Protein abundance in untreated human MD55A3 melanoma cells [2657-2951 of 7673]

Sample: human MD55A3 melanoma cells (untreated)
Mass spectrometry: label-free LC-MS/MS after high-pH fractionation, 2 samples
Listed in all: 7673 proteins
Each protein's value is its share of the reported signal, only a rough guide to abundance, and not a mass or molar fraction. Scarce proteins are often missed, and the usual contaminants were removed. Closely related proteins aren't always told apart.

| gene | name | amount (ppm) | detected in |
| --- | --- | --- | --- |
| PRKCA | Protein kinase C alpha type | 27 | 2/2 |
| LRATD2 | Protein LRATD2 | 27 | 2/2 |
| EIF2B4 | Translation initiation factor eIF2B subunit delta | 27 | 2/2 |
| RPAP1 | RNA polymerase II-associated protein 1 | 27 | 2/2 |
| WDR48 | WD repeat-containing protein 48 | 27 | 2/2 |
| RPP25 | Ribonuclease P protein subunit p25 | 27 | 2/2 |
| UAP1 | UDP-N-acetylhexosamine pyrophosphorylase | 27 | 2/2 |
| SCAF4 | SR-related and CTD-associated factor 4 | 27 | 2/2 |
| GTF2A1 | Transcription initiation factor IIA subunit 1 | 27 | 2/2 |
| NDRG3 | Protein NDRG3 | 27 | 2/2 |
| TAOK1 | Serine/threonine-protein kinase TAO1 | 27 | 2/2 |
| PLXNA1 | Plexin-A1 | 27 | 2/2 |
| ZNF512 | Zinc finger protein 512 | 26 | 2/2 |
| CUL4B | Cullin-4B | 26 | 2/2 |
| TP53BP2 | Apoptosis-stimulating of p53 protein 2 | 26 | 2/2 |
| CNPY3 | Protein canopy homolog 3 | 26 | 2/2 |
| SDF2 | Stromal cell-derived factor 2 | 26 | 2/2 |
| PARN | Poly(A)-specific ribonuclease PARN | 26 | 2/2 |
| EIF4EBP2 | Eukaryotic translation initiation factor 4E-binding protein 2 | 26 | 2/2 |
| NEFM | Neurofilament medium polypeptide | 26 | 2/2 |
| TAF4 | Transcription initiation factor TFIID subunit 4 | 26 | 2/2 |
| ZNF280A | Zinc finger protein 280A | 26 | 2/2 |
| ASXL2 | Putative Polycomb group protein ASXL2 | 26 | 2/2 |
| ATP6V0A1 | V-type proton ATPase 116 kDa subunit a 1 | 26 | 2/2 |
| PIK3C2A | Phosphatidylinositol 4-phosphate 3-kinase C2 domain-containing subunit alpha | 26 | 2/2 |
| LYPLAL1 | Lysophospholipase-like protein 1 | 26 | 2/2 |
| C5orf24 | UPF0461 protein C5orf24 | 26 | 2/2 |
| CRIPT | Cysteine-rich PDZ-binding protein | 26 | 2/2 |
| ALG1 | Chitobiosyldiphosphodolichol beta-mannosyltransferase | 26 | 2/2 |
| POLR2D | DNA-directed RNA polymerase II subunit RPB4 | 26 | 2/2 |
| ELMO2 | Engulfment and cell motility protein 2 | 26 | 2/2 |
| WAC | WW domain-containing adapter protein with coiled-coil | 26 | 2/2 |
| NCDN | Neurochondrin | 26 | 2/2 |
| RIOK1 | Serine/threonine-protein kinase RIO1 | 26 | 2/2 |
| RRM2 | Ribonucleoside-diphosphate reductase subunit M2 | 26 | 2/2 |
| ELF1 | ETS-related transcription factor Elf-1 | 26 | 2/2 |
| MTG1 | Mitochondrial ribosome-associated GTPase 1 | 26 | 2/2 |
| PPP2R2A | Serine/threonine-protein phosphatase 2A 55 kDa regulatory subunit B alpha isoform | 26 | 2/2 |
| CNPY4 | Protein canopy homolog 4 | 26 | 2/2 |
| ATP6V1H | V-type proton ATPase subunit H | 26 | 2/2 |
| RBCK1 | RanBP-type and C3HC4-type zinc finger-containing protein 1 | 26 | 2/2 |
| LLGL1 | Lethal(2) giant larvae protein homolog 1 | 26 | 2/2 |
| RNF181 | E3 ubiquitin-protein ligase RNF181 | 26 | 2/2 |
| RIMOC1 | RAB7A-interacting MON1-CCZ1 complex subunit 1 | 26 | 2/2 |
| TRIM32 | E3 ubiquitin-protein ligase TRIM32 | 26 | 2/2 |
| PPWD1 | Peptidylprolyl isomerase domain and WD repeat-containing protein 1 | 26 | 2/2 |
| INSM1 | Insulinoma-associated protein 1 | 26 | 1/2 |
| AMDHD2 | N-acetylglucosamine-6-phosphate deacetylase | 26 | 2/2 |
| CBX8 | Chromobox protein homolog 8 | 25 | 2/2 |
| FAHD2A | Oxaloacetate tautomerase FAHD2A, mitochondrial | 25 | 2/2 |
| WDR77 | Methylosome protein WDR77 | 25 | 2/2 |
| PPP1R11 | E3 ubiquitin-protein ligase PPP1R11 | 25 | 2/2 |
| PPIL3 | Peptidyl-prolyl cis-trans isomerase-like 3 | 25 | 2/2 |
| MRTFB | Myocardin-related transcription factor B | 25 | 2/2 |
| MFF | Mitochondrial fission factor | 25 | 2/2 |
| NDUFAF3 | NADH dehydrogenase [ubiquinone] 1 alpha subcomplex assembly factor 3 | 25 | 2/2 |
| CYB5B | Cytochrome b5 type B | 25 | 2/2 |
| BCL10 | B-cell lymphoma/leukemia 10 | 25 | 2/2 |
| TMF1 | TATA element modulatory factor | 25 | 2/2 |
| SH3BP5L | SH3 domain-binding protein 5-like | 25 | 2/2 |
| KIF20A | Kinesin-like protein KIF20A | 25 | 2/2 |
| BIN1 | Myc box-dependent-interacting protein 1 | 25 | 2/2 |
| C9orf78 | Splicing factor C9orf78 | 25 | 2/2 |
| AHDC1 | Transcription factor Gibbin | 25 | 2/2 |
| MCAM | Cell surface glycoprotein MUC18 | 25 | 2/2 |
| GABPA | GA-binding protein alpha chain | 25 | 2/2 |
| SEC23B | Protein transport protein Sec23B | 25 | 2/2 |
| KIF1B | Kinesin-like protein KIF1B | 25 | 2/2 |
| MTRR | Methionine synthase reductase | 25 | 2/2 |
| XRN1 | 5'-3' exoribonuclease 1 | 25 | 2/2 |
| TMA7 | Translation machinery-associated protein 7 | 25 | 2/2 |
| CHORDC1 | Cysteine and histidine-rich domain-containing protein 1 | 25 | 2/2 |
| ZEB2 | Zinc finger E-box-binding homeobox 2 | 25 | 2/2 |
| ZFP91 | E3 ubiquitin-protein ligase ZFP91 | 25 | 2/2 |
| MT1F | Metallothionein-1F | 25 | 2/2 |
| RBFOX1 | RNA-binding protein fox-1 homolog 1 | 25 | 2/2 |
| BABAM1 | BRISC and BRCA1-A complex member 1 | 25 | 2/2 |
| HMBS | Porphobilinogen deaminase | 25 | 2/2 |
| POLR3E | DNA-directed RNA polymerase III subunit RPC5 | 25 | 2/2 |
| LYPLA1 | Acyl-protein thioesterase 1 | 25 | 2/2 |
| PTRH2 | Peptidyl-tRNA hydrolase 2, mitochondrial | 25 | 2/2 |
| DUSP12 | Dual specificity protein phosphatase 12 | 25 | 2/2 |
| ZC3H13 | Zinc finger CCCH domain-containing protein 13 | 25 | 2/2 |
| GMPR2 | GMP reductase 2 | 25 | 2/2 |
| GNA13 | Guanine nucleotide-binding protein subunit alpha-13 | 25 | 2/2 |
| C11orf68 | UPF0696 protein C11orf68 | 25 | 2/2 |
| CHMP6 | Charged multivesicular body protein 6 | 25 | 2/2 |
| TIMM8B | Mitochondrial import inner membrane translocase subunit Tim8 B | 25 | 2/2 |
| NRDC | Nardilysin | 25 | 2/2 |
| LRP1 | Prolow-density lipoprotein receptor-related protein 1 | 24 | 2/2 |
| UBE2T | Ubiquitin-conjugating enzyme E2 T | 24 | 2/2 |
| MRM3 | rRNA methyltransferase 3, mitochondrial | 24 | 2/2 |
| ELL | RNA polymerase II elongation factor ELL | 24 | 2/2 |
| HEXA | Beta-hexosaminidase subunit alpha | 24 | 2/2 |
| KIAA1671 | Uncharacterized protein KIAA1671 | 24 | 2/2 |
| STX6 | Syntaxin-6 | 24 | 2/2 |
| DYNC1LI1 | Cytoplasmic dynein 1 light intermediate chain 1 | 24 | 2/2 |
| ANAPC1 | Anaphase-promoting complex subunit 1 | 24 | 2/2 |
| SH3BGRL | Adapter SH3BGRL | 24 | 2/2 |
| POLB | DNA polymerase beta | 24 | 2/2 |
| UFC1 | Ubiquitin-fold modifier-conjugating enzyme 1 | 24 | 2/2 |
| USP16 | Ubiquitin carboxyl-terminal hydrolase 16 | 24 | 2/2 |
| CERS2 | Ceramide synthase 2 | 24 | 2/2 |
| VAC14 | Protein VAC14 homolog | 24 | 2/2 |
| SAP130 | Histone deacetylase complex subunit SAP130 | 24 | 2/2 |
| KDM5B | Lysine-specific demethylase 5B | 24 | 2/2 |
| NUB1 | NEDD8 ultimate buster 1 | 24 | 2/2 |
| HMG20A | High mobility group protein 20A | 24 | 2/2 |
| CPT2 | Carnitine O-palmitoyltransferase 2, mitochondrial | 24 | 2/2 |
| NT5C3A | Cytosolic 5'-nucleotidase 3A | 24 | 2/2 |
| NOP9 | Nucleolar protein 9 | 24 | 2/2 |
| CENPB | Major centromere autoantigen B | 24 | 2/2 |
| NHSL1 | NHS-like protein 1 | 24 | 2/2 |
| VWA8 | von Willebrand factor A domain-containing protein 8 | 24 | 2/2 |
| CTSA | Lysosomal protective protein | 24 | 2/2 |
| TSEN34 | tRNA-splicing endonuclease subunit Sen34 | 24 | 2/2 |
| ZNF217 | Zinc finger protein 217 | 24 | 2/2 |
| ZFHX3 | Zinc finger homeobox protein 3 | 24 | 2/2 |
| RAB3GAP2 | Rab3 GTPase-activating protein non-catalytic subunit | 24 | 2/2 |
| NFYC | Nuclear transcription factor Y subunit gamma | 24 | 2/2 |
| MFN2 | Mitofusin-2 | 24 | 2/2 |
| GFUS | GDP-L-fucose synthase | 24 | 2/2 |
| BLOC1S5 | Biogenesis of lysosome-related organelles complex 1 subunit 5 | 24 | 2/2 |
| USP36 | Ubiquitin carboxyl-terminal hydrolase 36 | 24 | 2/2 |
| HYI | Putative hydroxypyruvate isomerase | 24 | 2/2 |
| ORC6 | Origin recognition complex subunit 6 | 24 | 2/2 |
| NOL7 | U3 small nucleolar RNA-associated protein NOL7 | 24 | 2/2 |
| ADA | Adenosine deaminase | 24 | 2/2 |
| MRPL50 | Large ribosomal subunit protein mL50 | 24 | 2/2 |
| CDKN2AIP | CDKN2A-interacting protein | 24 | 2/2 |
| PROSER2 | Proline and serine-rich protein 2 | 24 | 2/2 |
| MARCHF7 | E3 ubiquitin-protein ligase MARCHF7 | 24 | 2/2 |
| PHAX | Phosphorylated adapter RNA export protein | 24 | 2/2 |
| ZMYM4 | Zinc finger MYM-type protein 4 | 24 | 2/2 |
| TESC | Calcineurin B homologous protein 3 | 24 | 2/2 |
| ABT1 | Activator of basal transcription 1 | 24 | 2/2 |
| DIMT1 | Dimethyladenosine transferase | 24 | 2/2 |
| PBDC1 | Protein PBDC1 | 24 | 2/2 |
| MRPL20 | Large ribosomal subunit protein bL20m | 24 | 2/2 |
| EHMT2 | Histone-lysine N-methyltransferase EHMT2 | 24 | 2/2 |
| ALKBH5 | RNA demethylase ALKBH5 | 24 | 2/2 |
| HAUS1 | HAUS augmin-like complex subunit 1 | 24 | 2/2 |
| ARID4B | AT-rich interactive domain-containing protein 4B | 24 | 2/2 |
| MVK | Mevalonate kinase | 24 | 2/2 |
| SERPINB1 | Leukocyte elastase inhibitor | 24 | 2/2 |
| ANKRD28 | Serine/threonine-protein phosphatase 6 regulatory ankyrin repeat subunit A | 24 | 2/2 |
| CHAMP1 | Chromosome alignment-maintaining phosphoprotein 1 | 24 | 2/2 |
| DLGAP5 | Disks large-associated protein 5 | 23 | 2/2 |
| PAIP2 | Polyadenylate-binding protein-interacting protein 2 | 23 | 2/2 |
| UQCC6 | Ubiquinol-cytochrome c reductase complex assembly factor 6 | 23 | 2/2 |
| ISOC2 | Isochorismatase domain-containing protein 2 | 23 | 2/2 |
| MGMT | Methylated-DNA--protein-cysteine methyltransferase | 23 | 2/2 |
| POGZ | Pogo transposable element with ZNF domain | 23 | 2/2 |
| YTHDF3 | YTH domain-containing family protein 3 | 23 | 2/2 |
| STXBP3 | Syntaxin-binding protein 3 | 23 | 2/2 |
| RFC5 | Replication factor C subunit 5 | 23 | 2/2 |
| IFT81 | Intraflagellar transport protein 81 homolog | 23 | 2/2 |
| TAF9 | Transcription initiation factor TFIID subunit 9 | 23 | 2/2 |
| TMEM209 | Transmembrane protein 209 | 23 | 2/2 |
| ECPAS | Proteasome adapter and scaffold protein ECM29 | 23 | 2/2 |
| KIF3B | Kinesin-like protein KIF3B | 23 | 2/2 |
| ELP3 | Elongator complex protein 3 | 23 | 2/2 |
| POLE4 | DNA polymerase epsilon subunit 4 | 23 | 2/2 |
| PTPRS | Receptor-type tyrosine-protein phosphatase S | 23 | 2/2 |
| AHCYL1 | S-adenosylhomocysteine hydrolase-like protein 1 | 23 | 2/2 |
| ANAPC10 | Anaphase-promoting complex subunit 10 | 23 | 2/2 |
| RABIF | Guanine nucleotide exchange factor MSS4 | 23 | 2/2 |
| GDA | Guanine deaminase | 23 | 2/2 |
| ANKS1A | Ankyrin repeat and SAM domain-containing protein 1A | 23 | 2/2 |
| TXLNG | Gamma-taxilin | 23 | 2/2 |
| FNBP1L | Formin-binding protein 1-like | 23 | 2/2 |
| CNRIP1 | CB1 cannabinoid receptor-interacting protein 1 | 23 | 2/2 |
| ERCC4 | DNA repair endonuclease XPF | 23 | 2/2 |
| RAP1GDS1 | Rap1 GTPase-GDP dissociation stimulator 1 | 23 | 2/2 |
| GOSR1 | Golgi SNAP receptor complex member 1 | 23 | 2/2 |
| PRPSAP2 | Phosphoribosyl pyrophosphate synthase-associated protein 2 | 23 | 2/2 |
| STK38 | Serine/threonine-protein kinase 38 | 23 | 2/2 |
| HIPK2 | Homeodomain-interacting protein kinase 2 | 23 | 2/2 |
| CABIN1 | Calcineurin-binding protein cabin-1 | 23 | 2/2 |
| PBRM1 | Protein polybromo-1 | 23 | 2/2 |
| VDAC3 | Non-selective voltage-gated ion channel VDAC3 | 23 | 2/2 |
| POLE | DNA polymerase epsilon catalytic subunit A | 23 | 2/2 |
| SYNJ2 | Synaptojanin-2 | 23 | 2/2 |
| MED20 | Mediator of RNA polymerase II transcription subunit 20 | 23 | 2/2 |
| SPTY2D1 | Protein SPT2 homolog | 23 | 2/2 |
| SMG1 | Serine/threonine-protein kinase SMG1 | 23 | 2/2 |
| MAP2K3 | Dual specificity mitogen-activated protein kinase kinase 3 | 23 | 2/2 |
| NR2C2AP | Nuclear receptor 2C2-associated protein | 23 | 2/2 |
| ITGA5 | Integrin alpha-5 | 23 | 2/2 |
| RABL3 | Rab-like protein 3 | 23 | 2/2 |
| PARD3 | Partitioning defective 3 homolog | 23 | 2/2 |
| SETD1A | Histone-lysine N-methyltransferase SETD1A | 23 | 2/2 |
| CUSTOS | Protein CUSTOS | 23 | 2/2 |
| LTV1 | Protein LTV1 homolog | 23 | 2/2 |
| JUN | Transcription factor Jun | 23 | 2/2 |
| MTRES1 | Mitochondrial transcription rescue factor 1 | 23 | 2/2 |
| MBNL2 | Muscleblind-like protein 2 | 23 | 2/2 |
| CFAP298 | Cilia- and flagella-associated protein 298 | 23 | 2/2 |
| PHLDA3 | Pleckstrin homology-like domain family A member 3 | 23 | 2/2 |
| FOXK2 | Forkhead box protein K2 | 23 | 2/2 |
| GAR1 | H/ACA ribonucleoprotein complex subunit 1 | 23 | 2/2 |
| HYDIN | Hydrocephalus-inducing protein homolog | 23 | 2/2 |
| BAIAP2 | BAR/IMD domain-containing adapter protein 2 | 23 | 2/2 |
| POLR2I | DNA-directed RNA polymerase II subunit RPB9 | 23 | 2/2 |
| COASY | Bifunctional coenzyme A synthase | 23 | 2/2 |
| CCDC9B | Coiled-coil domain-containing protein 9B | 23 | 2/2 |
| CHLSN | Protein cholesin | 23 | 2/2 |
| MRPS30 | Large ribosomal subunit protein mL65 | 23 | 2/2 |
| RBPJ | Recombining binding protein suppressor of hairless | 23 | 2/2 |
| KRAS | GTPase KRas | 23 | 2/2 |
| PIH1D1 | PIH1 domain-containing protein 1 | 23 | 2/2 |
| PMF1 | Polyamine-modulated factor 1 | 22 | 2/2 |
| ATP5MF | ATP synthase F(0) complex subunit f, mitochondrial | 22 | 2/2 |
| ECHDC1 | Ethylmalonyl-CoA decarboxylase | 22 | 2/2 |
| STAM | Signal transducing adapter molecule 1 | 22 | 2/2 |
| INCENP | Inner centromere protein | 22 | 2/2 |
| TAPBP | Tapasin | 22 | 2/2 |
| MCM3AP | Germinal-center associated nuclear protein | 22 | 2/2 |
| TASOR | Protein TASOR | 22 | 2/2 |
| ZFAND1 | AN1-type zinc finger protein 1 | 22 | 2/2 |
| RALB | Ras-related protein Ral-B | 22 | 2/2 |
| KTI12 | Protein KTI12 homolog | 22 | 2/2 |
| RNF126 | E3 ubiquitin-protein ligase RNF126 | 22 | 2/2 |
| MRPS18B | Small ribosomal subunit protein mS40 | 22 | 2/2 |
| RAB1B | Ras-related protein Rab-1B | 22 | 2/2 |
| SSR2 | Translocon-associated protein subunit beta | 22 | 2/2 |
| FAF2 | FAS-associated factor 2 | 22 | 2/2 |
| PPP1R2B/PPP1R2 | Protein phosphatase inhibitor 2 family member B | 22 | 2/2 |
| TRUB1 | Pseudouridylate synthase TRUB1 | 22 | 2/2 |
| TRMT61A | tRNA (adenine(58)-N(1))-methyltransferase catalytic subunit TRMT61A | 22 | 2/2 |
| HSD17B12 | Very-long-chain 3-oxoacyl-CoA reductase | 22 | 2/2 |
| PDXP | Chronophin | 22 | 2/2 |
| DOHH | Deoxyhypusine hydroxylase | 22 | 2/2 |
| LRRFIP2 | Leucine-rich repeat flightless-interacting protein 2 | 22 | 2/2 |
| ZNF24 | Zinc finger protein 24 | 22 | 2/2 |
| ZCCHC3 | Zinc finger CCHC domain-containing protein 3 | 22 | 2/2 |
| WDR13 | WD repeat-containing protein 13 | 22 | 2/2 |
| UQCC2 | Ubiquinol-cytochrome c reductase complex assembly factor 2 | 22 | 2/2 |
| TEDC2 | Tubulin epsilon and delta complex protein 2 | 22 | 2/2 |
| PBX2 | Pre-B-cell leukemia transcription factor 2 | 22 | 2/2 |
| VPS45 | Vacuolar protein sorting-associated protein 45 | 22 | 2/2 |
| ERF | ETS domain-containing transcription factor ERF | 22 | 2/2 |
| RP9 | Retinitis pigmentosa 9 protein | 22 | 2/2 |
| TDP2 | Tyrosyl-DNA phosphodiesterase 2 | 22 | 2/2 |
| PRRC2B | Protein PRRC2B | 22 | 2/2 |
| SERPINB8 | Serpin B8 | 22 | 2/2 |
| RBM6 | RNA-binding protein 6 | 22 | 2/2 |
| TIMM10B | Mitochondrial import inner membrane translocase subunit Tim10 B | 22 | 2/2 |
| BCCIP | BRCA2 and CDKN1A-interacting protein | 22 | 2/2 |
| REEP5 | Receptor expression-enhancing protein 5 | 22 | 2/2 |
| ERAP1 | Endoplasmic reticulum aminopeptidase 1 | 22 | 2/2 |
| LEO1 | RNA polymerase-associated protein LEO1 | 22 | 2/2 |
| PUM2 | Pumilio homolog 2 | 22 | 2/2 |
| MRPL9 | Large ribosomal subunit protein bL9m | 22 | 2/2 |
| WDR91 | WD repeat-containing protein 91 | 22 | 2/2 |
| ZNF706 | Zinc finger protein 706 | 22 | 2/2 |
| KIF3A | Kinesin-like protein KIF3A | 22 | 2/2 |
| SRPK1 | SRSF protein kinase 1 | 22 | 2/2 |
| PDPR | Pyruvate dehydrogenase phosphatase regulatory subunit, mitochondrial | 22 | 2/2 |
| PRCC | Proline-rich protein PRCC | 22 | 2/2 |
| VMA12 | Vacuolar ATPase assembly protein VMA12 | 22 | 2/2 |
| NDUFA13 | NADH dehydrogenase [ubiquinone] 1 alpha subcomplex subunit 13 | 21 | 2/2 |
| CYBRD1 | Plasma membrane ascorbate-dependent reductase CYBRD1 | 21 | 2/2 |
| CISD1 | CDGSH iron-sulfur domain-containing protein 1 | 21 | 2/2 |
| EPS15 | Epidermal growth factor receptor substrate 15 | 21 | 2/2 |
| ASH2L | Set1/Ash2 histone methyltransferase complex subunit ASH2 | 21 | 2/2 |
| ATG9A | Autophagy-related protein 9A | 21 | 2/2 |
| CCND1 | G1/S-specific cyclin-D1 | 21 | 2/2 |
| MAP4K5 | Mitogen-activated protein kinase kinase kinase kinase 5 | 21 | 2/2 |
| ANKLE2 | Ankyrin repeat and LEM domain-containing protein 2 | 21 | 2/2 |
| HAX1 | HCLS1-associated protein X-1 | 21 | 2/2 |
| BLTP2 | Bridge-like lipid transfer protein family member 2 | 21 | 2/2 |
| RBM45 | RNA-binding protein 45 | 21 | 2/2 |
| NECAP2 | Adaptin ear-binding coat-associated protein 2 | 21 | 2/2 |
| MRPL33 | Large ribosomal subunit protein bL33m | 21 | 2/2 |
| PAK4 | Serine/threonine-protein kinase PAK 4 | 21 | 2/2 |
| PRMT3 | Protein arginine N-methyltransferase 3 | 21 | 2/2 |
| PPP2R5E | Serine/threonine-protein phosphatase 2A 56 kDa regulatory subunit epsilon isoform | 21 | 2/2 |
| SS18 | Protein SSXT | 21 | 2/2 |
| AQR | RNA helicase aquarius | 21 | 2/2 |
| NFIC | Nuclear factor 1 C-type | 21 | 2/2 |
| RAB5B | Ras-related protein Rab-5B | 21 | 2/2 |
| PAFAH1B1 | Platelet-activating factor acetylhydrolase IB subunit beta | 21 | 2/2 |
| FRMPD1 | FERM and PDZ domain-containing protein 1 | 21 | 2/2 |
| WDR82 | WD repeat-containing protein 82 | 21 | 2/2 |
| NDUFAF2 | NADH dehydrogenase [ubiquinone] 1 alpha subcomplex assembly factor 2 | 21 | 2/2 |
| SHFL | Shiftless antiviral inhibitor of ribosomal frameshifting protein | 21 | 2/2 |
| NEK9 | Serine/threonine-protein kinase Nek9 | 21 | 2/2 |
| GNAQ | Guanine nucleotide-binding protein G(q) subunit alpha | 21 | 2/2 |
| HMGCL | Hydroxymethylglutaryl-CoA lyase, mitochondrial | 21 | 2/2 |
| HOMER3 | Homer protein homolog 3 | 21 | 2/2 |
| RPA3 | Replication protein A 14 kDa subunit | 21 | 2/2 |
| HJURP | Holliday junction recognition protein | 21 | 2/2 |
| ALKBH2 | DNA oxidative demethylase ALKBH2 | 21 | 2/2 |
| SUDS3 | Sin3 histone deacetylase corepressor complex component SDS3 | 21 | 2/2 |